## Xenopus laevis uba1a (E1 ubiquitin-activating enzyme)

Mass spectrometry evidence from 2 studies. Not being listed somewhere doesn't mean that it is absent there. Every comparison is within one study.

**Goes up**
  sperm chromatin re-isolated from Xenopus laevis egg extract; UV-C irradiated DNA vs untreated DNA: 4.8-fold (n=4)

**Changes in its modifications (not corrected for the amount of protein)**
  S28 phosphorylation (Q801S7): progesterone-matured Xenopus laevis oocytes injected with HA-TRIM21 mRNA; Gwl depletion vs control antibody, at germinal vesicle breakdown: 4.7-fold lower (n=5)
  S28 phosphorylation (Q801S7): progesterone-matured Xenopus laevis oocytes injected with HA-TRIM21 mRNA; Gwl depletion vs control antibody, 4 h after germinal vesicle breakdown: 6.4-fold lower (n=5)
  S30 phosphorylation (Q801S7): progesterone-matured Xenopus laevis oocytes injected with HA-TRIM21 mRNA; Gwl depletion vs control antibody, at germinal vesicle breakdown: 4.8-fold lower (n=5)